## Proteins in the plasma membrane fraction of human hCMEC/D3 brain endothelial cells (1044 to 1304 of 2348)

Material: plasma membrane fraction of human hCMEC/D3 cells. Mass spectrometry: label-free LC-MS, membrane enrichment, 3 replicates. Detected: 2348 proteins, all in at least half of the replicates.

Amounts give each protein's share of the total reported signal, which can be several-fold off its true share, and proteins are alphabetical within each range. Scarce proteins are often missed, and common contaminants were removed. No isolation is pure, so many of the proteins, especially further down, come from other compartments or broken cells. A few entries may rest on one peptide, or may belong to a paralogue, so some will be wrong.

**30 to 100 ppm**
A0A096LPI6 (Uncharacterized protein); ABLIM3 (Actin-binding LIM protein 3) [O94929]: known location: cytoplasm; ACO1 (Cytoplasmic aconitate hydratase) [P21399]: known location: cytoplasm and cytosol; ACSL1 (Long-chain-fatty-acid--CoA ligase 1) [P33121]: known location: mitochondrion and peroxisome; ADA (Adenosine deaminase) [P00813]: known location: cell membrane and cell junction; ADAM17 (Disintegrin and metalloproteinase domain-containing protein 17) [P78536]: known location: cell membrane; AHNAK2 (Protein AHNAK2) [Q8IVF2]: known location: nucleus; AIMP2 (Aminoacyl tRNA synthase complex-interacting multifunctional protein 2) [Q13155]: known location: cytoplasm and cytosol; ALDH3B1 (Aldehyde dehydrogenase family 3 member B1) [P43353]: known location: cell membrane; ALDH7A1 (Alpha-aminoadipic semialdehyde dehydrogenase) [P49419]: known location: cytoplasm and cytosol; ALG1 (Chitobiosyldiphosphodolichol beta-mannosyltransferase) [Q9BT22]: known location: endoplasmic reticulum; ANO6 (Anoctamin-6) [Q4KMQ2]: known location: cell membrane; AP3D1 (AP-3 complex subunit delta-1) [O14617]: known location: cytoplasm and Golgi.
APOL2 (Apolipoprotein L2) [Q9BQE5]: known location: cytoplasm; APOOL (MICOS complex subunit MIC27) [Q6UXV4]: known location: mitochondrion; ARCN1 (Coatomer subunit delta) [P48444]: known location: cytoplasm and Golgi; ARPC1B (Actin-related protein 2/3 complex subunit 1B) [O15143]: known location: cytoplasm and cytoskeleton; ARPC5L (Actin-related protein 2/3 complex subunit 5-like protein) [Q9BPX5]: known location: cytoplasm and cytoskeleton; ATIC (Bifunctional purine biosynthesis protein ATIC) [P31939]: known location: cytoplasm and cytosol; ATP11C (Phospholipid-transporting ATPase IG) [Q8NB49]: known location: cell membrane and endoplasmic reticulum; ATP2C1 (Calcium-transporting ATPase type 2C member 1) [P98194]: known location: Golgi; ATPAF2 (ATP synthase mitochondrial F1 complex assembly factor 2) [Q8N5M1]: known location: mitochondrion; B4GALT1 (Beta-1,4-galactosyltransferase 1) [P15291]: known location: Golgi and cell membrane; BCAP29 (B-cell receptor-associated protein 29) [Q9UHQ4]: known location: endoplasmic reticulum; BST1 (ADP-ribosyl cyclase/cyclic ADP-ribose hydrolase 2) [Q10588]: known location: cell membrane; CAPN1 (Calpain-1 catalytic subunit) [P07384]: known location: cytoplasm and cell membrane.
CAPN2 (Calpain-2 catalytic subunit) [P17655]: known location: cytoplasm and cell membrane; CAPN5 (Calpain-5) [O15484]; CAPNS1 (Calpain small subunit 1) [P04632]: known location: cytoplasm and cell membrane; CD58 (Lymphocyte function-associated antigen 3) [P19256]: known location: cell membrane; CDC37 (Hsp90 co-chaperone Cdc37) [Q16543]: known location: cytoplasm; CDK1 (Cyclin-dependent kinase 1) [P06493]: known location: nucleus and cytoplasm; CDK5RAP3 (CDK5 regulatory subunit-associated protein 3) [Q96JB5]: known location: endoplasmic reticulum and cytoplasm; CDS2 (Phosphatidate cytidylyltransferase 2) [O95674]: known location: endoplasmic reticulum; CEMIP2 (Cell surface hyaluronidase CEMIP2) [Q9UHN6]: known location: cell membrane; CLCN7 (H(+)/Cl(-) exchange transporter 7) [P51798]: known location: lysosome; CLPB (Mitochondrial disaggregase) [Q9H078]: known location: mitochondrion; CLPP (ATP-dependent Clp protease proteolytic subunit, mitochondrial) [Q16740]: known location: mitochondrion; CLTB (Clathrin light chain B) [P09497]: known location: cytoplasmic vesicle membrane and membrane.
CMTM6 (CKLF-like MARVEL transmembrane domain-containing protein 6) [Q9NX76]: known location: cell membrane and early endosome membrane; COPE (Coatomer subunit epsilon) [O14579]: known location: cytoplasm and Golgi; CPT2 (Carnitine O-palmitoyltransferase 2, mitochondrial) [P23786]: known location: mitochondrion; CSTB (Cystatin-B) [P04080]: known location: cytoplasm and nucleus; CTSS (Cathepsin S) [P25774]: known location: lysosome and secreted; DAB2 (Disabled homolog 2) [P98082]: known location: cytoplasm and cytoplasmic vesicle; DAGLB (Diacylglycerol lipase-beta) [Q8NCG7]: known location: cell membrane; DDRGK1 (DDRGK domain-containing protein 1) [Q96HY6]: known location: endoplasmic reticulum; DDX5 (Probable ATP-dependent RNA helicase DDX5) [P17844]: known location: nucleus and nucleolus; DHCR24 (Delta(24)-sterol reductase) [Q15392]: known location: endoplasmic reticulum and Golgi; DNAJC10 (DnaJ homolog subfamily C member 10) [Q8IXB1]: known location: endoplasmic reticulum; DNAJC3 (DnaJ homolog subfamily C member 3) [Q13217]: known location: endoplasmic reticulum; DNASE2 (Deoxyribonuclease-2-alpha) [O00115]: known location: lysosome.
DOCK9 (Dedicator of cytokinesis protein 9) [Q9BZ29]: known location: endomembrane system; ECH1 (Delta(3,5)-Delta(2,4)-dienoyl-CoA isomerase, mitochondrial) [Q13011]: known location: mitochondrion and peroxisome; EEF1E1 (Eukaryotic translation elongation factor 1 epsilon-1) [O43324]: known location: cytoplasm and cytosol; EFNB1 (Ephrin-B1) [P98172]: known location: cell membrane and membrane raft; EIF2AK2 (Interferon-induced, double-stranded RNA-activated protein kinase) [P19525]: known location: cytoplasm and nucleus; EIF2S2 (Eukaryotic translation initiation factor 2 subunit 2) [P20042]: known location: cytoplasm and cytosol; EIF3B (Eukaryotic translation initiation factor 3 subunit B) [P55884]: known location: cytoplasm and stress granule; EIF3F (Eukaryotic translation initiation factor 3 subunit F) [O00303]: known location: cytoplasm; EIF4G1 (Eukaryotic translation initiation factor 4 gamma 1) [Q04637]: known location: cytoplasm and nucleus; EMC7 (Endoplasmic reticulum membrane protein complex subunit 7) [Q9NPA0]: known location: endoplasmic reticulum; EMC8 (ER membrane protein complex subunit 8) [O43402]: known location: endoplasmic reticulum; EPB41 (Protein 4.1) [P11171]: known location: cytoplasm and cytoskeleton; EPHB4 (Ephrin type-B receptor 4) [P54760]: known location: cell membrane.
ERGIC1 (Endoplasmic reticulum-Golgi intermediate compartment protein 1) [Q969X5]: known location: endoplasmic reticulum and Golgi; ESAM (Endothelial cell-selective adhesion molecule) [Q96AP7]: known location: cell junction and adherens junction; ETHE1 (Persulfide dioxygenase ETHE1, mitochondrial) [O95571]: known location: cytoplasm and nucleus; EVI2B (Protein EVI2B) [P34910]: known location: membrane; EXOC2 (Exocyst complex component 2) [Q96KP1]: known location: midbody and midbody ring; FADS2 (Acyl-CoA 6-desaturase) [O95864]: known location: endoplasmic reticulum; FECH (Ferrochelatase, mitochondrial) [P22830]: known location: mitochondrion; FHL2 (Four and a half LIM domains protein 2) [Q14192]: known location: cytoplasm and nucleus; FKBP10 (Peptidyl-prolyl cis-trans isomerase FKBP10) [Q96AY3]: known location: endoplasmic reticulum; FKBP11 (Peptidyl-prolyl cis-trans isomerase FKBP11) [Q9NYL4]: known location: membrane; FKBP1A (Peptidyl-prolyl cis-trans isomerase FKBP1A) [P62942]: known location: cytoplasm and cytosol; FKBP8 (Peptidyl-prolyl cis-trans isomerase FKBP8) [Q14318]: known location: mitochondrion; FNDC3B (Fibronectin type III domain-containing protein 3B) [Q53EP0]: known location: membrane.
FXR1 (RNA-binding protein FXR1) [P51114]: known location: cytoplasm and cytoplasmic ribonucleoprotein granule; G3BP1 (Ras GTPase-activating protein-binding protein 1) [Q13283]: known location: cytoplasm and cytosol; GPI (Glucose-6-phosphate isomerase) [P06744]: known location: cytoplasm and secreted; GRHPR (Glyoxylate reductase/hydroxypyruvate reductase) [Q9UBQ7]; H1-0 (Histone H1.0) [P07305]: known location: nucleus and chromosome; H3-3A (Histone H3.3) [P84243]: known location: nucleus and chromosome; HACL1 (2-hydroxyacyl-CoA lyase 1) [Q9UJ83]: known location: peroxisome; HIGD1A (HIG1 domain family member 1A, mitochondrial) [Q9Y241]: known location: mitochondrion; HINT2 (Adenosine 5'-monophosphoramidase HINT2) [Q9BX68]: known location: mitochondrion; HNRNPC (Heterogeneous nuclear ribonucleoproteins C1/C2) [P07910]: known location: nucleus; HSPH1 (Heat shock protein 105 kDa) [Q92598]: known location: cytoplasm; HTRA2 (Serine protease HTRA2, mitochondrial) [O43464]: known location: mitochondrion and endoplasmic reticulum; IGF2BP3 (Insulin-like growth factor 2 mRNA-binding protein 3) [O00425]: known location: nucleus and cytoplasm.
ISG15 (Ubiquitin-like protein ISG15) [P05161]: known location: cytoplasm and secreted; ITM2B (Integral membrane protein 2B) [Q9Y287]: known location: Golgi and cell membrane; IVD (Isovaleryl-CoA dehydrogenase, mitochondrial) [P26440]: known location: mitochondrion; JAK1 (Tyrosine-protein kinase JAK1) [P23458]: known location: endomembrane system; KANK2 (KN motif and ankyrin repeat domain-containing protein 2) [Q63ZY3]: known location: cytoplasm and mitochondrion; KARS1 (Lysine--tRNA ligase) [Q15046]: known location: cytoplasm and cytosol; KIAA0319L (Dyslexia-associated protein KIAA0319-like protein) [Q8IZA0]: known location: cytoplasmic granule membrane and Golgi; KPNA2 (Importin subunit alpha-1) [P52292]: known location: cytoplasm and nucleus; LAMA4 (Laminin subunit alpha-4) [Q16363]: known location: secreted and extracellular space; LDLR (Low-density lipoprotein receptor) [P01130]: known location: cell membrane and membrane; LGALS3BP (Galectin-3-binding protein) [Q08380]: known location: secreted and extracellular space; LGALS8 (Galectin-8) [O00214]: known location: cytoplasmic vesicle and cytoplasm; LNPK (Endoplasmic reticulum junction formation protein lunapark) [Q9C0E8]: known location: endoplasmic reticulum.
LSS (Lanosterol synthase) [P48449]: known location: endoplasmic reticulum; MAIP1 (m-AAA protease-interacting protein 1, mitochondrial) [Q8WWC4]: known location: mitochondrion; MAPRE1 (Microtubule-associated protein RP/EB family member 1) [Q15691]: known location: cytoplasm and cytoskeleton; MCCC1 (Methylcrotonoyl-CoA carboxylase subunit alpha, mitochondrial) [Q96RQ3]: known location: mitochondrion; MCU (Calcium uniporter protein, mitochondrial) [Q8NE86]: known location: mitochondrion; MFF (Mitochondrial fission factor) [Q9GZY8]: known location: mitochondrion and peroxisome; MINOS1-NBL1 (MICOS complex subunit MIC10) [R4GNA1]; MIX23 (Protein MIX23) [Q4VC31]; MOXD1 (DBH-like monooxygenase protein 1) [Q6UVY6]: known location: endoplasmic reticulum; MPP1 (55 kDa erythrocyte membrane protein) [Q00013]: known location: cell membrane and cell projection; MPST (3-mercaptopyruvate sulfurtransferase) [P25325]: known location: cytoplasm and mitochondrion; MRPL23 (Large ribosomal subunit protein uL23m) [Q16540]: known location: mitochondrion; MRPL41 (Large ribosomal subunit protein mL41) [Q8IXM3]: known location: mitochondrion.
MRPL44 (Large ribosomal subunit protein mL44) [Q9H9J2]: known location: mitochondrion; MRPL49 (Large ribosomal subunit protein mL49) [Q13405]: known location: mitochondrion; MRPS23 (Small ribosomal subunit protein mS23) [Q9Y3D9]: known location: mitochondrion; MRPS27 (Small ribosomal subunit protein mS27) [Q92552]: known location: cytoplasm and mitochondrion; MRPS28 (Small ribosomal subunit protein bS1m) [Q9Y2Q9]: known location: mitochondrion; MRPS31 (Small ribosomal subunit protein mS31) [Q92665]: known location: mitochondrion; MRPS34 (Small ribosomal subunit protein mS34) [P82930]: known location: mitochondrion; MTX1 (Metaxin-1) [Q13505]: known location: membrane and mitochondrion; MXRA7 (Matrix-remodeling-associated protein 7) [P84157]: known location: membrane; MYO1D (Unconventional myosin-Id) [O94832]: known location: cytoplasm and perikaryon; NACA (Nascent polypeptide-associated complex subunit alpha, muscle-specific form) [E9PAV3]: known location: cytoplasm and nucleus; NDUFAF2 (NADH dehydrogenase [ubiquinone] 1 alpha subcomplex assembly factor 2) [Q8N183]: known location: mitochondrion; NDUFAF3 (NADH dehydrogenase [ubiquinone] 1 alpha subcomplex assembly factor 3) [Q9BU61]: known location: nucleus and mitochondrion.
NDUFB11 (NADH dehydrogenase [ubiquinone] 1 beta subcomplex subunit 11, mitochondrial) [Q9NX14]: known location: mitochondrion; NDUFS6 (NADH dehydrogenase [ubiquinone] iron-sulfur protein 6, mitochondrial) [O75380]: known location: mitochondrion; NIBAN2 (Protein Niban 2) [Q96TA1]: known location: cytoplasm and cytosol; NOS3 (Nitric oxide synthase 3) [P29474]: known location: cell membrane and membrane; NUDC (Nuclear migration protein nudC) [Q9Y266]: known location: cytoplasm and cytoskeleton; OAS2 (2'-5'-oligoadenylate synthase 2) [P29728]: known location: cytoplasm and perinuclear region; OSTC (Oligosaccharyltransferase complex subunit OSTC) [Q9NRP0]: known location: endoplasmic reticulum and membrane; PACSIN2 (Protein kinase C and casein kinase substrate in neurons protein 2) [Q9UNF0]: known location: cytoplasm and cytoskeleton; PARP9 (Protein mono-ADP-ribosyltransferase PARP9) [Q8IXQ6]: known location: cytoplasm and cytosol; PARVA (Alpha-parvin) [Q9NVD7]: known location: cell junction and focal adhesion; PCNA (Proliferating cell nuclear antigen) [P12004]: known location: nucleus; PDCD1LG2 (Programmed cell death 1 ligand 2) [Q9BQ51]: known location: secreted and endomembrane system; PIEZO1 (Piezo-type mechanosensitive ion channel component 1) [Q92508]: known location: endoplasmic reticulum and cell membrane.
PIP4P2 (Type 2 phosphatidylinositol 4,5-bisphosphate 4-phosphatase) [Q8N4L2]: known location: late endosome membrane and lysosome; PLBD2 (Putative phospholipase B-like 2) [Q8NHP8]: known location: lysosome; PLSCR1 (Phospholipid scramblase 1) [O15162]: known location: cell membrane and nucleus; PLSCR3 (Phospholipid scramblase 3) [Q9NRY6]: known location: mitochondrion and nucleus; PLSCR4 (Phospholipid scramblase 4) [Q9NRQ2]: known location: cell membrane and nucleus; PNP (Purine nucleoside phosphorylase) [P00491]: known location: cytoplasm; POLDIP2 (Polymerase delta-interacting protein 2) [Q9Y2S7]: known location: mitochondrion and nucleus; PPIF (Peptidyl-prolyl cis-trans isomerase F, mitochondrial) [P30405]: known location: mitochondrion; PPP1CB (Serine/threonine-protein phosphatase PP1-beta catalytic subunit) [P62140]: known location: cytoplasm and nucleus; PPP1CC (Serine/threonine-protein phosphatase PP1-gamma catalytic subunit) [P36873]: known location: cytoplasm and nucleus; PPP2CA (Serine/threonine-protein phosphatase 2A catalytic subunit alpha isoform) [P67775]: known location: cytoplasm and nucleus; PPP3R1 (Calcineurin subunit B type 1) [P63098]: known location: cytoplasm and cytosol; PRAF2 (PRA1 family protein 2) [O60831]: known location: endosome membrane.
PRKAR2A (cAMP-dependent protein kinase type II-alpha regulatory subunit) [P13861]: known location: cytoplasm and cell membrane; PRXL2A (Peroxiredoxin-like 2A) [Q9BRX8]: known location: cytoplasm and secreted; PSMA1 (Proteasome subunit alpha type-1) [P25786]: known location: cytoplasm and nucleus; PSMB5 (Proteasome subunit beta type-5) [P28074]: known location: cytoplasm and nucleus; PSMC2 (26S proteasome regulatory subunit 7) [P35998]: known location: cytoplasm; PSMD11 (26S proteasome non-ATPase regulatory subunit 11) [O00231]: known location: nucleus and cytoplasm; PSMD13 (26S proteasome non-ATPase regulatory subunit 13) [Q9UNM6]; PSMD3 (26S proteasome non-ATPase regulatory subunit 3) [O43242]; PSMD6 (26S proteasome non-ATPase regulatory subunit 6) [Q15008]; PTMA (Prothymosin alpha) [P06454]: known location: nucleus; PTPRA (Receptor-type tyrosine-protein phosphatase alpha) [P18433]: known location: cell membrane and cell junction; PTPRG (Receptor-type tyrosine-protein phosphatase gamma) [P23470]: known location: membrane; PXDN (Peroxidasin homolog) [Q92626]: known location: secreted and extracellular space.
QARS1 (Glutamine--tRNA ligase) [P47897]: known location: cytoplasm and cytosol; QSOX2 (Sulfhydryl oxidase 2) [Q6ZRP7]: known location: membrane and secreted; RAB11B (Ras-related protein Rab-11B) [Q15907]: known location: recycling endosome membrane and cytoplasmic vesicle; RAB1A (Ras-related protein Rab-1A) [P62820]: known location: Golgi and endoplasmic reticulum; RAB29 (Ras-related protein Rab-7L1) [O14966]: known location: cell membrane and cytoplasm; RAB9A (Ras-related protein Rab-9A) [P51151]: known location: cell membrane and endoplasmic reticulum; RAC2 (Ras-related C3 botulinum toxin substrate 2) [P15153]: known location: cytoplasm; RALB (Ras-related protein Ral-B) [P11234]: known location: cell membrane and midbody; RAP1A (Ras-related protein Rap-1A) [P62834]: known location: cell membrane and cytoplasm; RECQL (ATP-dependent DNA helicase Q1) [P46063]: known location: nucleus; RELL1 (RELT-like protein 1) [Q8IUW5]: known location: cell membrane; RETREG3 (Reticulophagy regulator 3) [Q86VR2]: known location: endoplasmic reticulum; RHOC (Rho-related GTP-binding protein RhoC) [P08134]: known location: cell membrane and cleavage furrow.
RMND1 (Required for meiotic nuclear division protein 1 homolog) [Q9NWS8]: known location: mitochondrion; RPL23A (Large ribosomal subunit protein uL23) [P62750]: known location: cytoplasm and nucleus; RPL39 (Large ribosomal subunit protein eL39) [P62891]: known location: cytoplasm; RPS15A (Small ribosomal subunit protein uS8) [P62244]: known location: cytoplasm and nucleus; RPS21 (Small ribosomal subunit protein eS21) [P63220]: known location: cytoplasm and cytosol; RTCB (RNA-splicing ligase RtcB homolog) [Q9Y3I0]: known location: nucleus and cytoplasm; RTRAF (RNA transcription, translation and transport factor protein) [Q9Y224]: known location: nucleus and cytoplasm; RUVBL1 (RuvB-like 1) [Q9Y265]: known location: nucleus and nucleoplasm; RUVBL2 (RuvB-like 2) [Q9Y230]: known location: nucleus and nucleoplasm; S100A16 (Protein S100-A16) [Q96FQ6]: known location: nucleus and nucleolus; SAR1A (Small COPII coat GTPase SAR1A) [Q9NR31]: known location: endoplasmic reticulum and Golgi; SCAMP2 (Secretory carrier-associated membrane protein 2) [O15127]: known location: Golgi and recycling endosome membrane; SDF2L1 (Stromal cell-derived factor 2-like protein 1) [Q9HCN8]: known location: endoplasmic reticulum.
SDHC (Succinate dehydrogenase cytochrome b560 subunit, mitochondrial) [Q99643]: known location: mitochondrion; SEC24C (Protein transport protein Sec24C) [P53992]: known location: cytoplasmic vesicle and copii-coated vesicle membrane; SEC62 (Translocation protein SEC62) [Q99442]: known location: endoplasmic reticulum; SELENOF (Selenoprotein F) [O60613]: known location: endoplasmic reticulum; SEMA3C (Semaphorin-3C) [Q99985]: known location: secreted; SERBP1 (SERPINE1 mRNA-binding protein 1) [Q8NC51]: known location: cytoplasm and nucleus; SERINC1 (Serine incorporator 1) [Q9NRX5]: known location: endoplasmic reticulum; SFPQ (Splicing factor, proline- and glutamine-rich) [P23246]: known location: nucleus and cytoplasm; SGSH (N-sulphoglucosamine sulphohydrolase) [P51688]: known location: lysosome; SKP1 (S-phase kinase-associated protein 1) [P63208]; SLC11A2 (Natural resistance-associated macrophage protein 2) [P49281]: known location: early endosome membrane and apical cell membrane; SLC12A2 (Solute carrier family 12 member 2) [P55011]: known location: basolateral cell membrane; SLC17A5 (Sialin) [Q9NRA2]: known location: basolateral cell membrane and cytoplasmic vesicle.
SLC30A7 (Zinc transporter 7) [Q8NEW0]: known location: Golgi and cytoplasmic vesicle; SLC33A1 (Acetyl-coenzyme A transporter 1) [O00400]: known location: endoplasmic reticulum; SLC35F6 (Solute carrier family 35 member F6) [Q8N357]: known location: mitochondrion and lysosome; SLC43A3 (Equilibrative nucleobase transporter 1) [Q8NBI5]: known location: basolateral cell membrane; SLC7A1 (High affinity cationic amino acid transporter 1) [P30825]: known location: cell membrane; SNAP29 (Synaptosomal-associated protein 29) [O95721]: known location: cytoplasm and Golgi; SNX2 (Sorting nexin-2) [O60749]: known location: early endosome membrane and cell projection; SNX3 (Sorting nexin-3) [O60493]: known location: early endosome and cytoplasmic vesicle; SPRYD4 (SPRY domain-containing protein 4) [Q8WW59]; SRSF3 (Serine/arginine-rich splicing factor 3) [P84103]: known location: nucleus and cytoplasm; SSB (Lupus La protein) [P05455]: known location: nucleus; STARD3NL (STARD3 N-terminal-like protein) [O95772]: known location: late endosome membrane; STAT1 (Signal transducer and activator of transcription 1-alpha/beta) [P42224]: known location: cytoplasm and nucleus.
STK24 (Serine/threonine-protein kinase 24) [Q9Y6E0]: known location: cytoplasm and nucleus; STX16-NPEPL1 (STX16-NPEPL1 readthrough (NMD candidate)) [H3BU86]; STX3 (Syntaxin-3) [Q13277]: known location: apical cell membrane and nucleus; STX8 (Syntaxin-8) [Q9UNK0]: known location: membrane; SYNGR2 (Synaptogyrin-2) [O43760]: known location: cytoplasmic vesicle membrane and cytoplasmic vesicle; TARS1 (Threonine--tRNA ligase 1, cytoplasmic) [P26639]: known location: cytoplasm; TBL2 (Transducin beta-like protein 2) [Q9Y4P3]; THEM6 (Protein THEM6) [Q8WUY1]: known location: secreted; TIMM8A (Mitochondrial import inner membrane translocase subunit Tim8 A) [O60220]: known location: mitochondrion; TMBIM6 (Bax inhibitor 1) [P55061]: known location: endoplasmic reticulum; TMED1 (Transmembrane emp24 domain-containing protein 1) [Q13445]: known location: cell membrane and endoplasmic reticulum; TMED2 (Transmembrane emp24 domain-containing protein 2) [Q15363]: known location: cytoplasmic vesicle membrane and cytoplasmic vesicle; TMED4 (Transmembrane emp24 domain-containing protein 4) [Q7Z7H5]: known location: endoplasmic reticulum.
TMEM126A (Transmembrane protein 126A) [Q9H061]: known location: mitochondrion; TMEM245 (Transmembrane protein 245) [Q9H330]: known location: membrane; TMOD3 (Tropomodulin-3) [Q9NYL9]: known location: cytoplasm and cytoskeleton; TMT1A (Thiol S-methyltransferase TMT1A) [Q9H8H3]: known location: lipid droplet and endoplasmic reticulum; TNFRSF10B (Tumor necrosis factor receptor superfamily member 10B) [O14763]: known location: membrane; TOMM6 (Mitochondrial import receptor subunit TOM6 homolog) [Q96B49]: known location: mitochondrion; TOR1A (Torsin-1A) [O14656]: known location: endoplasmic reticulum and nucleus; TOR1AIP2 (Torsin-1A-interacting protein 2) [Q8NFQ8]: known location: endoplasmic reticulum and nucleus; TPBG (Trophoblast glycoprotein) [Q13641]: known location: cell membrane; TRIM25 (E3 ubiquitin/ISG15 ligase TRIM25) [Q14258]: known location: cytoplasm and stress granule; TSG101 (Tumor susceptibility gene 101 protein) [Q99816]: known location: cytoplasm and early endosome membrane; TSPAN14 (Tetraspanin-14) [Q8NG11]: known location: cell membrane; TUBA1A (Tubulin alpha-1A chain) [Q71U36]: known location: cytoplasm and cytoskeleton.
TXNRD2 (Thioredoxin reductase 2, mitochondrial) [Q9NNW7]: known location: mitochondrion; UBE2N (Ubiquitin-conjugating enzyme E2 N) [P61088]: known location: nucleus and cytoplasm; UBXN4 (UBX domain-containing protein 4) [Q92575]: known location: endoplasmic reticulum and nucleus; USP14 (Ubiquitin carboxyl-terminal hydrolase 14) [P54578]: known location: cytoplasm and cell membrane; VAMP3 (Vesicle-associated membrane protein 3) [Q15836]: known location: early endosome membrane and recycling endosome membrane; VAMP5 (Vesicle-associated membrane protein 5) [O95183]: known location: cell membrane and endomembrane system; VPS26A (Vacuolar protein sorting-associated protein 26A) [O75436]: known location: cytoplasm and endosome membrane; VTA1 (Vacuolar protein sorting-associated protein VTA1 homolog) [Q9NP79]: known location: cytoplasm and endosome membrane; WASF2 (Actin-binding protein WASF2) [Q9Y6W5]: known location: cytoplasm and cytoskeleton; XPO1 (Exportin-1) [O14980]: known location: cytoplasm and nucleus; YBX1 (Y-box-binding protein 1) [P67809]: known location: cytoplasm and nucleus; YIF1B (Protein YIF1B) [Q5BJH7]: known location: endoplasmic reticulum and Golgi; ZMPSTE24 (CAAX prenyl protease 1 homolog) [O75844]: known location: endoplasmic reticulum and nucleus.
ZW10 (Centromere/kinetochore protein zw10 homolog) [O43264]: known location: cytoplasm and endoplasmic reticulum.